Guanidine-extractable matrix proteins of human dermis from normal skin, normal scars and keloids

De-epithelialized human dermis from normal skin, ordinary scars and keloids was extracted with salt, then with detergent to remove cells, and finally with 4 M guanidine hydrochloride. Guanidine denatures proteins and solubilizes the tightly integrated matrix that the milder steps leave behind. Keloids are overgrown scars with dense, hyalinized collagen. All three tissue types are pooled here.

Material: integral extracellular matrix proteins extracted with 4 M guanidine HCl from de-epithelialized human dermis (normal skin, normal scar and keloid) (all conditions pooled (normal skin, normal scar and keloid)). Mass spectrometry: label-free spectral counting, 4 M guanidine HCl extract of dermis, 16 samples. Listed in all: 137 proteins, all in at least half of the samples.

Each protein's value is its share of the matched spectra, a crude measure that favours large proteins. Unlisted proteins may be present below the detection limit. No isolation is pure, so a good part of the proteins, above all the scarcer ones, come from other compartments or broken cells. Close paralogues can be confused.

gene	description	share (%)	detected_in
COL1A1	Collagen alpha-1(I) chain	19	16/16
COL6A3	Collagen alpha-3(VI) chain	6.3	16/16
COL1A2	Collagen alpha-2(I) chain	5.7	16/16
COL6A1	Collagen alpha-1(VI) chain	3.4	16/16
ALB	Albumin	2.8	16/16
LUM	Lumican	2.7	16/16
OGN	Mimecan	2.2	16/16
DCN	Decorin	2.2	16/16
COL6A2	Collagen alpha-2(VI) chain	2	16/16
COL3A1	Collagen alpha-1(III) chain	1.9	16/16
H4C1	Histone H4	1.8	16/16
PRELP	Prolargin	1.7	16/16
ANXA2	Annexin A2	1.7	16/16
DPT	Dermatopontin	1.4	16/16
BGN	Biglycan	1.3	16/16
ACTG1	Actin, cytoplasmic 2	1.2	16/16
ASPN	Asporin	1.1	16/16
MYH9	Myosin-9	1.1	15/16
POSTN	Periostin	1	14/16
LGALS1	Galectin-1	0.96	16/16
P0DOX5	Immunoglobulin gamma-1 heavy chain	0.95	16/16
COL12A1	Collagen alpha-1(XII) chain	0.94	10/16
TPSAB1	Tryptase alpha/beta-1	0.9	14/16
ANXA1	Annexin A1	0.86	16/16
VIM	Vimentin	0.86	15/16
HBB	Hemoglobin subunit beta	0.77	16/16
ANXA6	Annexin A6	0.74	16/16
CMA1	Chymase	0.73	14/16
ANXA5	Annexin A5	0.71	16/16
H2BC26	Histone H2B type 3-B	0.7	16/16
CTSG	Cathepsin G	0.68	16/16
TGFBI	Transforming growth factor-beta-induced protein ig-h3	0.65	16/16
VCAN	Versican core protein	0.62	14/16
P0DOX7	Immunoglobulin kappa light chain	0.62	15/16
ATP5F1B	ATP synthase F(1) complex subunit beta, mitochondrial	0.6	15/16
H2AC4	Histone H2A type 1-B/E	0.59	16/16
COL14A1	Collagen alpha-1(XIV) chain	0.57	11/16
LOX	Protein-lysine 6-oxidase	0.54	16/16
GAPDH	Glyceraldehyde-3-phosphate dehydrogenase	0.54	15/16
COL5A2	Collagen alpha-2(V) chain	0.49	16/16
COL4A2	Collagen alpha-2(IV) chain	0.45	16/16
FBN1	Fibrillin-1	0.44	12/16
HBA1	Hemoglobin subunit alpha	0.42	15/16
ATP5F1A	ATP synthase F(1) complex subunit alpha, mitochondrial	0.41	16/16
H3C1	Histone H3.1	0.39	16/16
PKM	Pyruvate kinase PKM	0.39	12/16
VDAC1	Non-selective voltage-gated ion channel VDAC1	0.38	14/16
TUBA1B	Tubulin alpha-1B chain	0.37	13/16
COL4A1	Collagen alpha-1(IV) chain	0.35	14/16
DEFA3	Neutrophil defensin 3	0.34	10/16
IGHG2	Immunoglobulin heavy constant gamma 2	0.33	13/16
S100A10	Protein S100-A10	0.31	14/16
KRT14	Keratin, type I cytoskeletal 14	0.3	13/16
P4HB	Protein disulfide-isomerase	0.29	13/16
FLNA	Filamin-A	0.28	13/16
MACROH2A1	Core histone macro-H2A.1	0.26	14/16
ACTN4	Alpha-actinin-4	0.26	15/16
TF	Serotransferrin	0.26	10/16
HSPG2	Basement membrane-specific heparan sulfate proteoglycan core protein	0.25	15/16
FN1	Fibronectin	0.23	10/16
RPN1	Dolichyl-diphosphooligosaccharide--protein glycosyltransferase subunit 1	0.23	15/16
PPIB	Peptidyl-prolyl cis-trans isomerase B	0.22	11/16
ENO1	Alpha-enolase	0.21	11/16
MSN	Moesin	0.2	12/16
BANF1	Barrier-to-autointegration factor	0.2	13/16
TXNDC5	Thioredoxin domain-containing protein 5	0.18	12/16
AHNAK	Neuroblast differentiation-associated protein AHNAK	0.18	11/16
COL5A1	Collagen alpha-1(V) chain	0.18	14/16
MYL6	Myosin light polypeptide 6	0.18	15/16
IGHM	Immunoglobulin heavy constant mu	0.17	10/16
CPA3	Mast cell carboxypeptidase A	0.17	16/16
PFN1	Profilin-1	0.16	12/16
COX6B1	Cytochrome c oxidase subunit 6B1	0.15	13/16
IQGAP1	Ras GTPase-activating-like protein IQGAP1	0.15	11/16
SERPINH1	Serpin H1	0.15	9/16
P0DOX8	Immunoglobulin lambda-1 light chain	0.15	13/16
H2AC7	Histone H2A type 1-D	0.15	13/16
COL11A1	Collagen alpha-1(XI) chain	0.14	11/16
HP	Haptoglobin	0.14	9/16
GLUD1	Glutamate dehydrogenase 1, mitochondrial	0.14	13/16
FTL	Ferritin light chain	0.14	10/16
LGALS3	Galectin-3	0.13	10/16
APOA1	Apolipoprotein A-I	0.13	12/16
KRT5	Keratin, type II cytoskeletal 5	0.13	10/16
S100A9	Protein S100-A9	0.13	10/16
VTN	Vitronectin	0.13	12/16
CYB5R3	NADH-cytochrome b5 reductase 3	0.13	12/16
PSAP	Prosaposin	0.13	13/16
LMNA	Prelamin-A/C	0.12	10/16
TUBB	Tubulin beta chain	0.12	10/16
MDH2	Malate dehydrogenase, mitochondrial	0.12	11/16
H1-3	Histone H1.3	0.12	11/16
LDHA	L-lactate dehydrogenase A chain	0.11	12/16
COL5A3	Collagen alpha-3(V) chain	0.11	15/16
PPIA	Peptidyl-prolyl cis-trans isomerase A	0.11	12/16
SPTAN1	Spectrin alpha chain, non-erythrocytic 1	0.11	8/16
KRT16	Keratin, type I cytoskeletal 16	0.11	12/16
LAMC1	Laminin subunit gamma-1	0.11	11/16
CTHRC1	Collagen triple helix repeat-containing protein 1	0.1	12/16
RPLP2	Large ribosomal subunit protein P2	0.1	12/16
GNB1	Guanine nucleotide-binding protein G(I)/G(S)/G(T) subunit beta-1	0.099	10/16
ABI3BP	Target of Nesh-SH3	0.095	8/16
B2M	Beta-2-microglobulin	0.094	9/16
ACTA2	Actin, aortic smooth muscle	0.092	10/16
MYL12A	Myosin regulatory light chain 12A	0.092	10/16
TINAGL1	Tubulointerstitial nephritis antigen-like	0.091	9/16
PHB2	Prohibitin-2	0.088	9/16
PHB1	Prohibitin 1	0.084	10/16
APCS	Serum amyloid P-component	0.083	8/16
PDIA6	Protein disulfide-isomerase A6	0.083	11/16
ANXA4	Annexin A4	0.079	9/16
MYH10	Myosin-10	0.077	8/16
SLC25A5	ADP/ATP translocase 2	0.076	10/16
HSPA8	Heat shock cognate 71 kDa protein	0.075	8/16
NDUFV2	NADH dehydrogenase [ubiquinone] flavoprotein 2, mitochondrial	0.073	10/16
S100A11	Protein S100-A11	0.071	8/16
GSN	Gelsolin	0.071	8/16
TNC	Tenascin	0.067	10/16
HSPD1	60 kDa heat shock protein, mitochondrial	0.066	9/16
YWHAZ	14-3-3 protein zeta/delta	0.065	9/16
PLG	Plasminogen	0.064	10/16
H2AZ1	Histone H2A.Z	0.063	10/16
NDUFS5	NADH dehydrogenase [ubiquinone] iron-sulfur protein 5	0.061	10/16
YWHAE	14-3-3 protein epsilon	0.058	8/16
ATP5MF	ATP synthase F(0) complex subunit f, mitochondrial	0.058	8/16
COL2A1	Collagen alpha-1(II) chain	0.057	8/16
ACTN1	Alpha-actinin-1	0.055	8/16
NDUFA8	NADH dehydrogenase [ubiquinone] 1 alpha subcomplex subunit 8	0.054	9/16
RPL6	Large ribosomal subunit protein eL6	0.053	8/16
KRT6A	Keratin, type II cytoskeletal 6A	0.05	8/16
RPS10	Small ribosomal subunit protein eS10	0.049	9/16
MFAP4	Microfibril-associated glycoprotein 4	0.048	8/16
C4BPA	C4b-binding protein alpha chain	0.048	9/16
SDHA	Succinate dehydrogenase [ubiquinone] flavoprotein subunit, mitochondrial	0.045	8/16
F13A1	Coagulation factor XIII A chain	0.045	8/16
IGHG4	Immunoglobulin heavy constant gamma 4	0.042	8/16
RPL14	Large ribosomal subunit protein eL14	0.037	8/16

Collagen I chains lead the list, followed by collagen VI and the small leucine-rich proteoglycans lumican, mimecan, decorin, biglycan, prolargin and asporin, the core of the dermal fibrillar matrix. Mast cell proteases (tryptase, chymase and cathepsin G) are also present. Histones and mitochondrial proteins show that some cellular material survived decellularization.